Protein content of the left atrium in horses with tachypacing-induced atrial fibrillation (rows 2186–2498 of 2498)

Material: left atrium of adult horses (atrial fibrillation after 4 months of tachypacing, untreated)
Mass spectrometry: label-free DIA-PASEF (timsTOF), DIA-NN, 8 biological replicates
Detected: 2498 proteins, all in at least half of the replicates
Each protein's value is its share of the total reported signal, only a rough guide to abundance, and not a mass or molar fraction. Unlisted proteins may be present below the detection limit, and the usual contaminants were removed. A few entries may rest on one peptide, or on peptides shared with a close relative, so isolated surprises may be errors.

2186. ATXN2 — 16 ppm, detected in 6 of 8
2187. SRRM2 — 16 ppm
2188. USO1 — 16 ppm, detected in 5 of 8
2189. DLGAP4 — 16 ppm, detected in 7 of 8
2190. ACTR1A — 16 ppm, detected in 7 of 8
2191. FDPS — 15 ppm, detected in 7 of 8
2192. LARP1 — 15 ppm, detected in 5 of 8
2193. NDRG1 — 15 ppm, detected in 7 of 8
2194. C1QB — 15 ppm
2195. PRTN3 — 15 ppm, detected in 4 of 8
2196. ABRAXAS2 — 15 ppm, detected in 6 of 8
2197. CIAO1 — 15 ppm, detected in 7 of 8
2198. MAIP1 — 15 ppm, detected in 6 of 8
2199. DIP2B — 15 ppm, detected in 4 of 8
2200. UPF1 — 15 ppm, detected in 7 of 8
2201. U2SURP — 15 ppm, detected in 7 of 8
2202. TANGO2 — 15 ppm, detected in 6 of 8
2203. TRMT61A — 15 ppm, detected in 6 of 8
2204. ACOT7 — 15 ppm, detected in 5 of 8
2205. ARL2 — 15 ppm, detected in 6 of 8
2206. LOC100063034 Zinc finger protein 585A — 15 ppm, detected in 7 of 8
2207. PRCP — 15 ppm, detected in 7 of 8
2208. YBX1 — 15 ppm, detected in 5 of 8
2209. EMD — 15 ppm, detected in 5 of 8
2210. COX16 — 15 ppm, detected in 5 of 8
2211. SKP1 — 15 ppm, detected in 7 of 8
2212. DNAH9 — 15 ppm, detected in 6 of 8
2213. KRAS — 15 ppm, detected in 7 of 8
2214. SMTNL2 — 15 ppm, detected in 6 of 8
2215. SNRPE — 15 ppm
2216. MRPS6 — 15 ppm, detected in 5 of 8
2217. HAPLN1 — 15 ppm, detected in 6 of 8
2218. TUT7 — 15 ppm, detected in 6 of 8
2219. DPYSL5 — 15 ppm, detected in 4 of 8
2220. PALS2 — 15 ppm, detected in 6 of 8
2221. SDHC — 15 ppm, detected in 4 of 8
2222. SPG7 — 14 ppm, detected in 5 of 8
2223. PECAM1 — 14 ppm
2224. QRSL1 — 14 ppm, detected in 6 of 8
2225. GNPDA2 — 14 ppm, detected in 5 of 8
2226. PARVA — 14 ppm, detected in 6 of 8
2227. CALCOCO1 — 14 ppm, detected in 7 of 8
2228. ETFRF1 — 14 ppm, detected in 4 of 8
2229. RNF123 — 14 ppm, detected in 5 of 8
2230. F13B — 14 ppm, detected in 6 of 8
2231. AKT2 — 14 ppm, detected in 6 of 8
2232. PIP4K2A — 14 ppm
2233. AAMP — 14 ppm, detected in 6 of 8
2234. HSPA12A — 14 ppm, detected in 5 of 8
2235. CACYBP — 14 ppm, detected in 6 of 8
2236. HS1BP3 — 14 ppm, detected in 7 of 8
2237. SMYD5 — 14 ppm, detected in 7 of 8
2238. DPH6 — 14 ppm, detected in 5 of 8
2239. JMJD7 — 14 ppm, detected in 5 of 8
2240. DRG2 — 14 ppm, detected in 5 of 8
2241. MTM1 — 14 ppm, detected in 7 of 8
2242. NMRAL1 — 14 ppm, detected in 6 of 8
2243. UBQLN2 — 14 ppm, detected in 6 of 8
2244. COA1 — 14 ppm, detected in 7 of 8
2245. PISD — 14 ppm, detected in 5 of 8
2246. SRSF5 — 14 ppm, detected in 5 of 8
2247. CTSV — 14 ppm, detected in 5 of 8
2248. IGFBP6 — 14 ppm, detected in 6 of 8
2249. CRYBG1 — 14 ppm, detected in 4 of 8
2250. DHRS4 — 14 ppm, detected in 4 of 8
2251. CARM1 — 14 ppm, detected in 7 of 8
2252. EIF5B — 14 ppm, detected in 7 of 8
2253. ANK1 — 13 ppm, detected in 5 of 8
2254. RAB2A — 13 ppm, detected in 6 of 8
2255. GLS — 13 ppm, detected in 7 of 8
2256. SGCB — 13 ppm, detected in 7 of 8
2257. KIF1C — 13 ppm, detected in 5 of 8
2258. STK38L — 13 ppm, detected in 5 of 8
2259. ITPKB — 13 ppm
2260. MT-CYB — 13 ppm, detected in 5 of 8
2261. ATP6V1D — 13 ppm, detected in 4 of 8
2262. RBMX — 13 ppm, detected in 5 of 8
2263. TMEM11 — 13 ppm, detected in 6 of 8
2264. LGMN — 13 ppm, detected in 7 of 8
2265. TSR1 — 13 ppm, detected in 6 of 8
2266. RPS26 — 13 ppm, detected in 7 of 8
2267. MKRN2 — 13 ppm, detected in 5 of 8
2268. MRS2 — 13 ppm, detected in 6 of 8
2269. ERO1A — 13 ppm, detected in 6 of 8
2270. SNRPD2 — 13 ppm, detected in 5 of 8
2271. PDE3A — 13 ppm, detected in 6 of 8
2272. BCKDK — 13 ppm, detected in 4 of 8
2273. ABCB10 — 13 ppm, detected in 6 of 8
2274. CAB39 — 13 ppm, detected in 6 of 8
2275. FBXO3 — 13 ppm, detected in 4 of 8
2276. ZRANB2 — 13 ppm, detected in 4 of 8
2277. ZC2HC1A — 13 ppm, detected in 5 of 8
2278. CHMP2B — 13 ppm, detected in 5 of 8
2279. TXN2 — 12 ppm, detected in 7 of 8
2280. PFDN5 — 12 ppm, detected in 4 of 8
2281. NCALD — 12 ppm, detected in 5 of 8
2282. MRPL16 — 12 ppm, detected in 6 of 8
2283. RAB5A — 12 ppm, detected in 5 of 8
2284. RPL13A — 12 ppm, detected in 4 of 8
2285. MAPRE2 — 12 ppm, detected in 7 of 8
2286. CTNND1 — 12 ppm, detected in 6 of 8
2287. METAP2 — 12 ppm, detected in 6 of 8
2288. NDUFAF2 — 12 ppm, detected in 5 of 8
2289. S100A1 — 12 ppm, detected in 6 of 8
2290. ACTL6A — 12 ppm, detected in 6 of 8
2291. AGRN — 12 ppm, detected in 6 of 8
2292. PRAF2 — 12 ppm, detected in 6 of 8
2293. USP11 — 12 ppm, detected in 4 of 8
2294. MYO1E — 12 ppm, detected in 7 of 8
2295. CENPJ — 12 ppm, detected in 4 of 8
2296. SLC7A6OS — 12 ppm, detected in 7 of 8
2297. SMU1 — 12 ppm, detected in 6 of 8
2298. NISCH — 12 ppm, detected in 4 of 8
2299. FLOT1 — 12 ppm, detected in 6 of 8
2300. TARDBP — 12 ppm, detected in 5 of 8
2301. SNTB2 — 12 ppm
2302. ATRN — 12 ppm, detected in 5 of 8
2303. PKIA — 12 ppm, detected in 5 of 8
2304. LTBP2 — 12 ppm, detected in 6 of 8
2305. CCNY — 12 ppm, detected in 5 of 8
2306. SNTB1 — 12 ppm, detected in 6 of 8
2307. PIP4K2C — 12 ppm, detected in 6 of 8
2308. NDOR1 — 12 ppm, detected in 6 of 8
2309. TMED2 — 12 ppm, detected in 5 of 8
2310. UFD1 — 12 ppm, detected in 5 of 8
2311. SPAG7 — 12 ppm, detected in 5 of 8
2312. SCARB2 — 12 ppm, detected in 5 of 8
2313. AIMP2 — 12 ppm, detected in 6 of 8
2314. MRPS5 — 12 ppm, detected in 6 of 8
2315. STUB1 — 11 ppm, detected in 6 of 8
2316. PRKN — 11 ppm, detected in 6 of 8
2317. ESAM — 11 ppm, detected in 7 of 8
2318. UBE2F — 11 ppm, detected in 5 of 8
2319. FYCO1 — 11 ppm, detected in 5 of 8
2320. CFD — 11 ppm, detected in 6 of 8
2321. LUC7L2 — 11 ppm, detected in 5 of 8
2322. WDR45B — 11 ppm, detected in 4 of 8
2323. BTD — 11 ppm, detected in 7 of 8
2324. PTPRK — 11 ppm, detected in 7 of 8
2325. VPS36 — 11 ppm, detected in 4 of 8
2326. TAF15 — 11 ppm, detected in 6 of 8
2327. THRAP3 — 11 ppm, detected in 4 of 8
2328. EXPH5 — 11 ppm
2329. RPL37A — 11 ppm, detected in 6 of 8
2330. INPP1 — 11 ppm, detected in 5 of 8
2331. C1S — 11 ppm, detected in 7 of 8
2332. CUL1 — 11 ppm, detected in 6 of 8
2333. SVIL — 11 ppm, detected in 6 of 8
2334. NRIP2 — 11 ppm, detected in 6 of 8
2335. KIF13B — 11 ppm, detected in 6 of 8
2336. PAWR — 11 ppm, detected in 5 of 8
2337. GATD1 — 11 ppm, detected in 4 of 8
2338. DMPK — 11 ppm, detected in 4 of 8
2339. OXSR1 — 11 ppm, detected in 4 of 8
2340. PBXIP1 — 11 ppm, detected in 5 of 8
2341. CC2D1B — 11 ppm, detected in 6 of 8
2342. ZPR1 — 11 ppm, detected in 4 of 8
2343. DYNC1I1 — 10 ppm, detected in 6 of 8
2344. LAMTOR2 — 10 ppm, detected in 6 of 8
2345. MICALL1 — 10 ppm, detected in 5 of 8
2346. CDK4 — 10 ppm, detected in 6 of 8
2347. FOLH1 — 10 ppm, detected in 5 of 8
2348. MTIF2 — 10 ppm, detected in 5 of 8
2349. KPNA4 — 10 ppm, detected in 4 of 8
2350. IFI35 — 10 ppm, detected in 4 of 8
2351. STRN — 10 ppm
2352. ARF6 — 10 ppm, detected in 5 of 8
2353. FARS2 — 10 ppm, detected in 6 of 8
2354. EPB41L1 — 10 ppm, detected in 6 of 8
2355. ARIH1 — 10 ppm, detected in 4 of 8
2356. RAB9A — 10 ppm, detected in 5 of 8
2357. CARD9 — 10 ppm, detected in 4 of 8
2358. TRIM28 — 9.9 ppm, detected in 4 of 8
2359. UBA2 — 9.9 ppm, detected in 5 of 8
2360. C6 — 9.9 ppm, detected in 4 of 8
2361. EIF3K — 9.9 ppm, detected in 5 of 8
2362. PTX3 — 9.9 ppm, detected in 4 of 8
2363. AKT1S1 — 9.8 ppm, detected in 6 of 8
2364. LRSAM1 — 9.7 ppm, detected in 4 of 8
2365. LNPK — 9.7 ppm, detected in 4 of 8
2366. DLG1 — 9.7 ppm, detected in 4 of 8
2367. SCARA5 — 9.6 ppm, detected in 5 of 8
2368. ZFYVE19 — 9.6 ppm, detected in 5 of 8
2369. DCUN1D1 — 9.6 ppm, detected in 7 of 8
2370. SSPN — 9.6 ppm, detected in 6 of 8
2371. FLOT2 — 9.5 ppm, detected in 5 of 8
2372. TPR — 9.5 ppm, detected in 7 of 8
2373. TOMM34 — 9.5 ppm, detected in 4 of 8
2374. CNPY3 — 9.5 ppm, detected in 7 of 8
2375. SNX9 — 9.5 ppm, detected in 7 of 8
2376. LSP1 — 9.4 ppm, detected in 5 of 8
2377. C11orf68 — 9.3 ppm, detected in 5 of 8
2378. PLCD4 — 9.3 ppm, detected in 5 of 8
2379. HECTD1 — 9.3 ppm, detected in 4 of 8
2380. COPG1 — 9.2 ppm, detected in 4 of 8
2381. ICOSLG — 9.2 ppm
2382. PLIN3 — 9.2 ppm, detected in 5 of 8
2383. CYFIP1 — 9.1 ppm, detected in 4 of 8
2384. PPP3CA — 9 ppm, detected in 4 of 8
2385. SQSTM1 — 9 ppm, detected in 4 of 8
2386. MTCP1 — 9 ppm, detected in 7 of 8
2387. IGF2 — 8.8 ppm, detected in 7 of 8
2388. L1CAM — 8.7 ppm, detected in 5 of 8
2389. CMC2 — 8.7 ppm, detected in 5 of 8
2390. URAH — 8.6 ppm, detected in 6 of 8
2391. TWF2 — 8.5 ppm, detected in 5 of 8
2392. MMGT1 — 8.4 ppm, detected in 4 of 8
2393. PROZ — 8.3 ppm, detected in 4 of 8
2394. CCDC6 — 8.2 ppm, detected in 4 of 8
2395. DPP9 — 8.2 ppm, detected in 4 of 8
2396. DYRK1A — 8.2 ppm, detected in 5 of 8
2397. COPS7B — 8.2 ppm, detected in 5 of 8
2398. MRPS7 — 8.2 ppm, detected in 5 of 8
2399. BLOC1S5 — 8.1 ppm, detected in 4 of 8
2400. MACROH2A1 — 8 ppm, detected in 5 of 8
2401. RBPMS — 8 ppm, detected in 4 of 8
2402. RBP2 — 8 ppm, detected in 4 of 8
2403. MVB12B — 8 ppm, detected in 4 of 8
2404. DGKZ — 7.9 ppm, detected in 4 of 8
2405. RECK — 7.8 ppm, detected in 4 of 8
2406. RMDN1 — 7.8 ppm, detected in 5 of 8
2407. HNRNPLL — 7.8 ppm, detected in 5 of 8
2408. SCAMP2 — 7.7 ppm, detected in 4 of 8
2409. TTC19 — 7.7 ppm, detected in 5 of 8
2410. STOML2 — 7.7 ppm, detected in 4 of 8
2411. HOMER1 — 7.6 ppm, detected in 5 of 8
2412. RNF214 — 7.6 ppm, detected in 6 of 8
2413. GLYCTK — 7.6 ppm, detected in 5 of 8
2414. MRPL24 — 7.5 ppm, detected in 4 of 8
2415. LMNB1 — 7.5 ppm, detected in 4 of 8
2416. GABARAPL1 — 7.5 ppm, detected in 4 of 8
2417. TSSC4 — 7.5 ppm, detected in 5 of 8
2418. CAND2 — 7.5 ppm, detected in 4 of 8
2419. PAK1 — 7.5 ppm, detected in 5 of 8
2420. AAK1 — 7.4 ppm, detected in 4 of 8
2421. SRSF4 — 7.4 ppm, detected in 7 of 8
2422. ENSA — 7.3 ppm, detected in 4 of 8
2423. RPL19 — 7.2 ppm, detected in 5 of 8
2424. NCSTN — 7.1 ppm, detected in 5 of 8
2425. ARFGAP1 — 7.1 ppm, detected in 4 of 8
2426. BBIP1 — 7.1 ppm, detected in 4 of 8
2427. CNN2 — 7.1 ppm, detected in 4 of 8
2428. SFXN4 — 7 ppm, detected in 6 of 8
2429. EIF3F — 6.9 ppm, detected in 4 of 8
2430. GLUL — 6.9 ppm, detected in 7 of 8
2431. SF3A1 — 6.9 ppm, detected in 4 of 8
2432. RCN2 — 6.9 ppm, detected in 4 of 8
2433. RMDN3 — 6.7 ppm, detected in 5 of 8
2434. NDE1 — 6.7 ppm, detected in 5 of 8
2435. INPP5A — 6.7 ppm, detected in 4 of 8
2436. THBD — 6.6 ppm, detected in 5 of 8
2437. SLC25A5 — 6.6 ppm, detected in 4 of 8
2438. VPS37A — 6.5 ppm, detected in 5 of 8
2439. STX2 — 6.4 ppm, detected in 5 of 8
2440. USP28 — 6.4 ppm, detected in 4 of 8
2441. GLS2 — 6.3 ppm, detected in 5 of 8
2442. TOM1 — 6.1 ppm, detected in 5 of 8
2443. NUDT13 — 6.1 ppm, detected in 5 of 8
2444. NRBP1 — 6 ppm, detected in 4 of 8
2445. TRNT1 — 6 ppm, detected in 5 of 8
2446. GNA11 — 6 ppm, detected in 4 of 8
2447. ECI2 — 6 ppm, detected in 4 of 8
2448. UBAP2 — 6 ppm, detected in 5 of 8
2449. MYOF — 5.9 ppm, detected in 4 of 8
2450. CUL2 — 5.9 ppm, detected in 4 of 8
2451. FADD — 5.8 ppm, detected in 4 of 8
2452. LAMTOR1 — 5.8 ppm, detected in 5 of 8
2453. PBDC1 — 5.8 ppm, detected in 4 of 8
2454. COL4A1 — 5.8 ppm, detected in 4 of 8
2455. LOC100052081 Guanylate binding protein 1 — 5.8 ppm, detected in 4 of 8
2456. DHRS1 — 5.7 ppm, detected in 5 of 8
2457. RPL29 — 5.7 ppm, detected in 5 of 8
2458. GFM2 — 5.7 ppm, detected in 4 of 8
2459. OSBPL1A — 5.4 ppm, detected in 4 of 8
2460. NUCKS1 — 5.4 ppm, detected in 4 of 8
2461. CD63 — 5.3 ppm, detected in 4 of 8
2462. LOC106781327 Lipocalin/cytosolic fatty-acid binding domain-containing protein — 5.2 ppm, detected in 4 of 8
2463. CSTF1 — 5.2 ppm, detected in 4 of 8
2464. FRMD5 — 5.1 ppm, detected in 4 of 8
2465. SEPHS1 — 5 ppm, detected in 5 of 8
2466. ACOX2 — 5 ppm, detected in 4 of 8
2467. HNRNPA0 — 4.9 ppm, detected in 4 of 8
2468. EFTUD2 — 4.9 ppm, detected in 4 of 8
2469. SLC8A1 — 4.9 ppm, detected in 6 of 8
2470. DRA — 4.6 ppm, detected in 6 of 8
2471. GIT2 — 4.5 ppm, detected in 6 of 8
2472. CKAP5 — 4.5 ppm, detected in 4 of 8
2473. GUCY1A2 — 4.4 ppm, detected in 4 of 8
2474. NUDT6 — 4.3 ppm, detected in 5 of 8
2475. TXNDC9 — 4.2 ppm, detected in 6 of 8
2476. VPS33A — 4.1 ppm, detected in 4 of 8
2477. NUB1 — 4.1 ppm, detected in 6 of 8
2478. JUP — 4 ppm, detected in 4 of 8
2479. PLEKHA2 — 3.9 ppm, detected in 4 of 8
2480. STK3 — 3.8 ppm, detected in 5 of 8
2481. CHTOP — 3.7 ppm, detected in 4 of 8
2482. SERF2 — 3.6 ppm, detected in 5 of 8
2483. NPTN — 3.6 ppm, detected in 4 of 8
2484. AGO2 — 3.5 ppm, detected in 4 of 8
2485. MRPS24 — 3.4 ppm, detected in 4 of 8
2486. ANKFY1 — 3.3 ppm, detected in 5 of 8
2487. SNAP25 — 3.2 ppm, detected in 4 of 8
2488. SLC30A9 — 3.1 ppm, detected in 4 of 8
2489. RNMT — 2.9 ppm, detected in 5 of 8
2490. HIRIP3 — 2.9 ppm, detected in 4 of 8
2491. TRAPPC9 — 2.8 ppm, detected in 5 of 8
2492. PMM1 — 2.6 ppm, detected in 4 of 8
2493. MTIF3 — 2.5 ppm, detected in 4 of 8
2494. DRB — 2.4 ppm, detected in 4 of 8
2495. IGFBP1 — 1.5 ppm, detected in 4 of 8
2496. DHX15 — 1.5 ppm, detected in 4 of 8
2497. ASB15 — 1.4 ppm, detected in 4 of 8
2498. ABRACL — 1.1 ppm, detected in 5 of 8